Title: MXAN_2903 – Putative lipoprotein in Myxococcus xanthus

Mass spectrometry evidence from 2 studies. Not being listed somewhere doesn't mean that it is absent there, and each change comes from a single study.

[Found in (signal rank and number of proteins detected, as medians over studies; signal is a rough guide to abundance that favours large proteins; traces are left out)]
cultured cells	no. 1900 of 3600 (2 studies, 1200 to 2500)

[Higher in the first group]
mitomycin C (5 h) vs untreated [exponentially growing suspension cultures of Myxococcus xanthus DK1622 in CTT medium]: 2.4x (n=4)
ddiA deletion vs wild type, both treated with mitomycin C for 5 h [exponentially growing suspension cultures of Myxococcus xanthus DK1622 in CTT medium]: 1.6x (n=4)